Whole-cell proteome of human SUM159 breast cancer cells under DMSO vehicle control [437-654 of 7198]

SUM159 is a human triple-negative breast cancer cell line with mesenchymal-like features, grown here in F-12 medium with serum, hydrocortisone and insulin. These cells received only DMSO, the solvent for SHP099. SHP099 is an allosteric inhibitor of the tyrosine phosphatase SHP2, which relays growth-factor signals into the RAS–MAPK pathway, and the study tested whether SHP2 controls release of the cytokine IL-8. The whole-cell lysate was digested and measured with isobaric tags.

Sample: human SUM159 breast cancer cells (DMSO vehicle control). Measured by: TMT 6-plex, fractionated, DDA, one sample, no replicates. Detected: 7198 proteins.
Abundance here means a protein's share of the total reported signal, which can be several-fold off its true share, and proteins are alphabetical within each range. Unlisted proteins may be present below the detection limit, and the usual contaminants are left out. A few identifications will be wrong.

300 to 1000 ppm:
Very long-chain specific acyl-CoA dehydrogenase, mitochondrial (ACADVL) [P49748]
Apoptotic chromatin condensation inducer in the nucleus (ACIN1) [E7EQT4]
Fatty acid CoA ligase Acsl3 (ACSL3) [O95573]
Actin-related protein 3 (ACTR3) [P61158]
Adenosine kinase (ADK) [P55263]
Activator of 90 kDa heat shock protein ATPase homolog 1 (AHSA1) [O95433]
Adenylate kinase 2, mitochondrial (AK2) [P54819]
Aldo-keto reductase family 1 member C3 (AKR1C3) [A0A0A0MSS8]
Delta-1-pyrroline-5-carboxylate synthase (ALDH18A1) [P54886]
Acidic leucine-rich nuclear phosphoprotein 32 family member B (ANP32B) [Q92688]
AP-2 complex subunit alpha-1 (AP2A1) [O95782]
DNA repair nuclease/redox regulator APEX1 (APEX1) [P27695]
Apoptosis inhibitor 5 (API5) [Q9BZZ5]
Archain 1, isoform CRA_a (ARCN1) [B0YIW6]
Rho GDP-dissociation inhibitor 1 (ARHGDIA) [P52565]
Argininosuccinate synthase (ASS1) [P00966]
ATP synthase F(1) complex subunit gamma, mitochondrial (ATP5F1C) [P36542]
Ataxin-2-like protein (ATXN2L) [Q8WWM7]
BAG family molecular chaperone regulator 3 (BAG3) [O95817]
Tyrosine-protein kinase BAZ1B (BAZ1B) [Q9UIG0]
Bcl-2-associated transcription factor 1 (BCLAF1) [Q9NYF8]
Cysteine--tRNA ligase, cytoplasmic (CARS1) [P49589]
Carbonyl reductase [NADPH] 1 (CBR1) [P16152]
Chromobox protein homolog 3 (CBX3) [Q13185]
Cell cycle and apoptosis regulator protein 2 (CCAR2) [Q8N163]
Cell division cycle 5-like protein (CDC5L) [Q99459]
Cell division cycle 2, G1 to S and G2 to M, isoform CRA_a (CDK1) [A0A024QZP7]
CCAAT/enhancer-binding protein zeta (CEBPZ) [Q03701]
Chloride intracellular channel protein 1 (CLIC1) [O00299]
Clustered mitochondria protein homolog (CLUH) [O75153]
Coactosin-like protein (COTL1) [Q14019]
Citrate synthase, mitochondrial (CS) [O75390]
Catenin alpha-1 (CTNNA1) [P35221]
Catenin delta-1 (CTNND1) [O60716]
Cathepsin D (CTSD) [P07339]
Src substrate cortactin (CTTN) [Q14247]
Cytochrome c (CYCS) [P99999]
Cytoplasmic FMR1-interacting protein 1 (CYFIP1) [Q7L576]
Dynactin subunit 1 (DCTN1) [E7EX90]
ATP-dependent RNA helicase DDX39A (DDX39A) [O00148]
Protein DEK (DEK) [P35659]
ATP-dependent RNA helicase DHX29 (DHX29) [A0A087WYN9]
H/ACA ribonucleoprotein complex subunit DKC1 (DKC1) [O60832]
DnaJ homolog subfamily A member 1 (DNAJA1) [P31689]
DnaJ homolog subfamily A member 2 (DNAJA2) [O60884]
DnaJ homolog subfamily B member 1 (DNAJB1) [P25685]
DnaJ homolog subfamily C member 7 (DNAJC7) [Q99615]
DnaJ homolog subfamily C member 8 (DNAJC8) [O75937]
Dynamin-1-like protein (DNM1L) [O00429]
Proteasome adapter and scaffold protein ECM29 (ECPAS) [J3KN16]
EH domain-containing protein 4 (EHD4) [Q9H223]
Eukaryotic translation initiation factor 2 subunit 1 (EIF2S1) [P05198]
Eukaryotic translation initiation factor 3 subunit E (EIF3E) [P60228]
Eukaryotic translation initiation factor 3 subunit G (EIF3G) [O75821]
Eukaryotic translation initiation factor 3 subunit H (EIF3H) [B3KS98]
Eukaryotic translation initiation factor 3 subunit I (EIF3I) [Q13347]
Eukaryotic translation initiation factor 4H (EIF4H) [Q15056]
Eukaryotic translation initiation factor 5A-1 (EIF5A) [I3L504]
Band 4.1-like protein 2 (EPB41L2) [E9PHY5]
Extended synaptotagmin-1 (ESYT1) [Q9BSJ8]
Eukaryotic peptide chain release factor subunit 1 (ETF1) [P62495]
Electron transfer flavoprotein subunit beta (ETFB) [P38117]
Exosome complex component 10 (EXOSC10) [Q01780]
Phenylalanine--tRNA ligase alpha subunit (FARSA) [K7ER00]
Phenylalanine--tRNA ligase beta subunit (FARSB) [Q9NSD9]
Fumarate hydratase, mitochondrial (FH) [P07954]
pre-rRNA 2'-O-ribose RNA methyltransferase FTSJ3 (FTSJ3) [Q8IY81]
Glutamine--fructose-6-phosphate aminotransferase [isomerizing] 1 (GFPT1) [Q06210]
Glutaminase kidney isoform, mitochondrial (GLS) [O94925]
Glutamate dehydrogenase 1, mitochondrial (GLUD1) [P00367]
Guanine nucleotide-binding protein-like 3 (GNL3) [Q9BVP2]
Golgin subfamily A member 3 (GOLGA3) [Q08378]
Glutathione S-transferase omega-1 (GSTO1) [P78417]
Trifunctional enzyme subunit beta, mitochondrial (HADHB) [P55084]
Host cell factor 1 (HCFC1) [A6NEM2]
E3 ubiquitin-protein ligase HECTD1 (HECTD1) [Q9ULT8]
Hexokinase-2 (HK2) [P52789]
Heterogeneous nuclear ribonucleoprotein A/B (HNRNPAB) [Q99729]
Heterogeneous nuclear ribonucleoprotein D0 (HNRNPD) [Q14103]
Heterogeneous nuclear ribonucleoprotein F (HNRNPF) [P52597]
Heterochromatin protein 1-binding protein 3 (HP1BP3) [Q5SSJ5]
3-hydroxyacyl-CoA dehydrogenase type-2 (HSD17B10) [Q99714]
Heat shock 70 kDa protein 4L (HSPA4L) [O95757]
17S U2 SnRNP complex component HTATSF1 (HTATSF1) [O43719]
Isoleucine--tRNA ligase, mitochondrial (IARS2) [Q9NSE4]
Isocitrate dehydrogenase [NADP] cytoplasmic (IDH1) [O75874]
Gamma-interferon-inducible protein 16 (IFI16) [Q16666]
Importin-7 (IPO7) [O95373]
Lon protease homolog, mitochondrial (LONP1) [P36776]
Methionine--tRNA ligase, cytoplasmic (MARS1) [P56192]
DNA replication licensing factor MCM2 (MCM2) [P49736]
DNA replication licensing factor MCM5 (MCM5) [P33992]
DNA replication licensing factor MCM6 (MCM6) [Q14566]
DNA replication licensing factor MCM7 (MCM7) [P33993]
Transport and Golgi organization protein 1 homolog (MIA3) [Q5JRA6]
Metastasis-associated protein MTA2 (MTA2) [O94776]
Unconventional myosin-Ib (MYO1B) [O43795]
Nascent polypeptide-associated complex subunit alpha, muscle-specific form (NACA) [E9PAV3]
Nucleosome assembly protein 1-like 1 (NAP1L1) [H0YIV4]
Condensin complex subunit 1 (NCAPD2) [Q15021]
Protein Niban 2 (NIBAN2) [Q96TA1]
MKI67 FHA domain-interacting nucleolar phosphoprotein (NIFK) [Q9BYG3]
Neurolysin, mitochondrial (NLN) [Q9BYT8]
Puromycin-sensitive aminopeptidase (NPEPPS) [P55786]
NAD(P)H dehydrogenase [quinone] 1 (NQO1) [P15559]
Vesicle-fusing ATPase (NSF) [P46459]
Nuclear pore complex protein Nup214 (NUP214) [P35658]
Nuclear pore complex protein Nup98-Nup96 (NUP98) [P52948]
2-oxoglutarate dehydrogenase complex component E1 (OGDH) [Q02218]
Dynamin-like GTPase OPA1, mitochondrial (OPA1) [O60313]
Serine/threonine-protein kinase PAK 2 (PAK2) [Q13177]
PALM2-AKAP2 fusion protein (PALM2AKAP2) [Q9Y2D5]
Pyruvate carboxylase, mitochondrial (PC) [P11498]
Proliferating cell nuclear antigen (PCNA) [P12004]
Pyruvate dehydrogenase E1 component subunit alpha, somatic form, mitochondrial (PDHA1) [P08559]
Protein disulfide-isomerase A6 (PDIA6) [Q15084]
PDZ and LIM domain protein 5 (PDLIM5) [Q96HC4]
Sister chromatid cohesion protein PDS5 homolog A (PDS5A) [Q29RF7]
Sister chromatid cohesion protein PDS5 homolog B (PDS5B) [Q9NTI5]
Phosphoglycerate mutase 1 (PGAM1) [P18669]
Phosphoglucomutase-1 (PGM1) [P36871]
Phosphopentomutase (PGM2) [Q96G03]
D-3-phosphoglycerate dehydrogenase (PHGDH) [O43175]
Phosphatidylinositol transfer protein beta isoform (PITPNB) [P48739]
Polyribonucleotide nucleotidyltransferase 1, mitochondrial (PNPT1) [Q8TCS8]
DNA-directed RNA polymerase I subunit RPA1 (POLR1A) [O95602]
DNA-directed RNA polymerase II subunit RPB1 (POLR2A) [P24928]
DNA-directed RNA polymerase II subunit RPB2 (POLR2B) [P30876]
NADPH--cytochrome P450 reductase (POR) [P16435]
Protein phosphatase 1G (PPM1G) [O15355]
Thioredoxin-dependent peroxide reductase, mitochondrial (PRDX3) [P30048]
Peroxiredoxin-6 (PRDX6) [P30041]
Prolyl endopeptidase (PREP) [P48147]
Glucosidase 2 subunit beta (PRKCSH) [K7ELL7]
Pre-mRNA-processing factor 6 (PRPF6) [O94906]
Proteasome subunit alpha type-4 (PSMA4) [P25789]
Proteasome subunit alpha type-7 (PSMA7) [O14818]
26S proteasome regulatory subunit 6B (PSMC4) [P43686]
26S proteasome non-ATPase regulatory subunit 11 (PSMD11) [O00231]
26S proteasome non-ATPase regulatory subunit 13 (PSMD13) [Q9UNM6]
Prothymosin alpha (PTMA) [H7C2N1]
Glutamine--tRNA ligase (QARS1) [P47897]
Ras-related protein Rab-1A (RAB1A) [P62820]
Ankycorbin (RAI14) [Q9P0K7]
Ran-specific GTPase-activating protein (RANBP1) [P43487]
Telomere-associated protein RIF1 (RIF1) [Q5UIP0]
E3 ubiquitin-protein ligase RNF213 (RNF213) [A0A0A0MTC1]
Rho-associated protein kinase 2 (ROCK2) [O75116]
Large ribosomal subunit protein uL16 (RPL10) [P27635]
Large ribosomal subunit protein uL11 (RPL12) [P30050]
60S ribosomal protein L13a (RPL13A) [M0QYS1]
Large ribosomal subunit protein eL19 (RPL19) [P84098]
Large ribosomal subunit protein eL24 (RPL24) [P83731]
Large ribosomal subunit protein eL27 (RPL27) [P61353]
60S ribosomal protein L30 (RPL30) [E5RI99]
Large ribosomal subunit protein eL33 (RPL35A) [P18077]
60S ribosomal protein L36a (RPL36A) [J3KQN4]
Large ribosomal subunit protein uL2 (RPL8) [P62917]
Dolichyl-diphosphooligosaccharide--protein glycosyltransferase subunit 2 (RPN2) [P04844]
Small ribosomal subunit protein uS11 (RPS14) [P62263]
40S ribosomal protein S15 (RPS15) [K7ELC2]
Small ribosomal subunit protein eS17 (RPS17) [P08708]
Ubiquitin-ribosomal protein eS31 fusion protein (RPS27A) [P62979]
Small ribosomal subunit protein uS7 (RPS5) [P46782]
Ribonucleoside-diphosphate reductase large subunit (RRM1) [P23921]
Protein S100-A10 (S100A10) [P60903]
SUMO-activating enzyme subunit 1 (SAE1) [Q9UBE0]
Scaffold attachment factor B2 (SAFB2) [Q14151]
Septin-2 (SEPTIN2) [Q15019]
Septin-7 (SEPTIN7) [Q16181]
Plasminogen activator inhibitor 1 (SERPINE1) [P05121]
Serpin H1 (SERPINH1) [P50454]
SH3 domain-containing kinase-binding protein 1 (SH3KBP1) [Q96B97]
S-phase kinase-associated protein 1 (SKP1) [E5RJR5]
Mitochondrial adenyl nucleotide antiporter SLC25A24 (SLC25A24) [Q6NUK1]
4F2 cell-surface antigen heavy chain (SLC3A2) [F5GZS6]
Transcription activator BRG1 (SMARCA4) [A0A0A0MT49]
SWI/SNF-related matrix-associated actin-dependent regulator of chromatin subfamily A member 5 (SMARCA5) [O60264]
SWI/SNF complex subunit SMARCC1 (SMARCC1) [Q92922]
Small nuclear ribonucleoprotein Sm D2 (SNRPD2) [P62316]
Protein SON (SON) [P18583]
Sorbitol dehydrogenase (SORD) [Q00796]
Sulfide:quinone oxidoreductase, mitochondrial (SQOR) [Q9Y6N5]
Signal recognition particle subunit SRP72 (SRP72) [O76094]
Serine/arginine-rich-splicing factor 1 (SRSF1) [J3KTL2]
Serine/arginine-rich splicing factor 9 (SRSF9) [Q13242]
Signal transducer and activator of transcription 3 (STAT3) [P40763]
Serine-threonine kinase receptor-associated protein (STRAP) [Q9Y3F4]
Succinate--CoA ligase [GDP-forming] subunit beta, mitochondrial (SUCLG2) [Q96I99]
Transgelin (TAGLN) [Q01995]
Transaldolase (TALDO1) [P37837]
Transcription elongation regulator 1 (TCERG1) [O14776]
Thrombospondin-1 (THBS1) [P07996]
Lamina-associated polypeptide 2, isoform alpha (TMPO) [P42166]
Mitochondrial import receptor subunit TOM70 (TOMM70) [O94826]
DNA topoisomerase 2-beta (TOP2B) [Q02880]
Tropomyosin 1 (Alpha), isoform CRA_f (TPM1) [Q6ZN40]
E3 ubiquitin/ISG15 ligase TRIM25 (TRIM25) [Q14258]
Triple functional domain protein (TRIO) [O75962]
E3 ubiquitin-protein ligase TRIP12 (TRIP12) [Q14669]
Tubulin alpha-4A chain (TUBA4A) [P68366]
Tubulin beta-4B chain (TUBB4B) [P68371]
Thioredoxin reductase 1, cytoplasmic (TXNRD1) [Q16881]
Ubiquitin-associated protein 2-like (UBAP2L) [Q14157]
Nucleolar transcription factor 1 (UBTF) [P17480]
UDP-glucose 6-dehydrogenase (UGDH) [O60701]
UDP-glucose:glycoprotein glucosyltransferase 1 (UGGT1) [Q9NYU2]
Regulator of nonsense transcripts 1 (UPF1) [Q92900]
Cytochrome b-c1 complex subunit 1, mitochondrial (UQCRC1) [P31930]
Cytochrome b-c1 complex subunit 2, mitochondrial (UQCRC2) [P22695]
Ubiquitin carboxyl-terminal hydrolase 14 (USP14) [P54578]
Ubiquitin carboxyl-terminal hydrolase 7 (USP7) [Q93009]
Utrophin (UTRN) [P46939]
Valine--tRNA ligase (VARS1) [P26640]
Tryptophan--tRNA ligase, cytoplasmic (WARS1) [P23381]
WD repeat-containing protein 3 (WDR3) [Q9UNX4]
Zinc finger CCCH domain-containing protein 15 (ZC3H15) [Q8WU90]
Zinc finger CCCH-type antiviral protein 1 (ZC3HAV1) [C9J6P4]